Rattus norvegicus Glypican 4 (Gpc4)

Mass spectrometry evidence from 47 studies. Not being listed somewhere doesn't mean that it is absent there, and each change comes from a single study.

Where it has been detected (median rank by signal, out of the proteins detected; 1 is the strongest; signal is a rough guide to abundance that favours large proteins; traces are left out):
urine — no. 240 of 1900 (1 study)
cardiac fibroblasts — no. 310 of 2800 (1 study)
R28 cells — no. 700 of 4200 (1 study)
right atrium — no. 960 of 5700 (1 study)
bone marrow mesenchymal stromal cells — no. 1100 of 7300 (1 study)
left atrium — no. 1000 of 5600 (1 study)
heart primordium — no. 1500 of 7200 (1 study)
cortical neurons — no. 1300 of 4700 (1 study)
glomerulus — no. 1600 of 6200 (1 study)
bronchoalveolar lavage fluid — no. 670 of 1100 (1 study)
frontal cortex — no. 1700 of 6700 (1 study)
medial amygdala — no. 1500 of 4500 (1 study)
lung — no. 1900 of 7600 (2 studies, 1700 to 2200)
atrial cardiomyocytes — no. 1600 of 4400 (1 study)
cardiomyocytes — no. 1600 of 4000 (3 studies, 1100 to 2500)
ovary — no. 1300 of 2400 (1 study)
nucleus accumbens — no. 2000 of 5900 (2 studies, 1700 to 2400)
testis — no. 1800 of 4400 (2 studies, 1500 to 2100)
INS-1E cells — no. 2200 of 6300 (2 studies, 1500 to 2900)
primitive heart tube — no. 2400 of 7100 (1 study)
cerebral cortex — no. 1800 of 3900 (1 study)
hippocampus — no. 2100 of 5000 (6 studies, 1400 to 3000)
kidney — no. 2500 of 7300 (3 studies, 2500 to 2900)
kidney tubules — no. 2400 of 5900 (1 study)
heart — no. 2100 of 4400 (7 studies, 1400 to 3000)
astrocytes — no. 1900 of 3700 (1 study)
right ventricle — no. 2300 of 5300 (1 study)
left ventricle — no. 2400 of 5400 (1 study)
INS-1 cells — no. 2300 of 5000 (1 study)
heart left ventricle — no. 2200 of 3600 (2 studies, 1900 to 2600)
submandibular gland — no. 2600 of 4700 (1 study)
brain — no. 3100 of 6100 (2 studies, 2200 to 4000)
Sertoli cells — no. 2900 of 4400 (1 study)
spermatocytes — no. 2900 of 4300 (1 study)
neurointermediate lobe of pituitary — no. 3900 of 7400 (2 studies, 3600 to 4200)
cerebellum molecular layer — no. 3600 of 5100 (1 study)

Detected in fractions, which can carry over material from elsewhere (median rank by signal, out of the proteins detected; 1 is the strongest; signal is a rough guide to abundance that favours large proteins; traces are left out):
INS-1E cells, nucleus — no. 1000 of 9300 (1 study)
frontal cortex, synaptosomes — no. 990 of 6700 (1 study)
INS-1E cells, membranes — no. 2700 of 9300 (1 study)

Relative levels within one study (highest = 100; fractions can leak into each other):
right atrium 100, left atrium 91, left ventricle 21, right ventricle 18
testis 100, lung 85, kidney 74, skeletal muscle 43
fractions of INS-1E cells: nucleus 100, whole 19, membranes 17, cytoplasm 3

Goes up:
primary liver sinusoidal endothelial cells from male Sprague Dawley rats, cultured on collagen | dexamethasone plus IL-1β vs IL-1β alone, at 24 h | 1.4-fold (n=3)
primary cells from DMBA-induced mammary tumours of female Wistar rats, expanded in culture | 3D spheroid culture vs 2D monolayer culture | 2.1-fold (n=5)

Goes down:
hearts of young Sprague-Dawley rats, males and females pooled | doxorubicin vs saline | 1.8-fold (n=6)

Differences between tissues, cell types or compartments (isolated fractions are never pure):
Rattus norvegicus | cardiac fibroblasts vs cardiomyocytes | 11-fold higher (n=3)
Rattus norvegicus INS-1E cells | cytoplasm vs total lysate | 9.1-fold lower (n=3)
Rattus norvegicus INS-1E cells | nucleus vs total lysate | 5-fold higher (n=3)
Rattus norvegicus | tubules vs glomeruli, after ex vivo perifusion | 1.8-fold lower (n=3)
heart tissue of rats | left atrium vs left ventricle | 4.2-fold higher (n=3)
heart tissue of rats | right atrium vs right ventricle | 4.7-fold higher (n=3)
Rattus norvegicus | leg muscle vs kidney | 1.6-fold lower (n=4)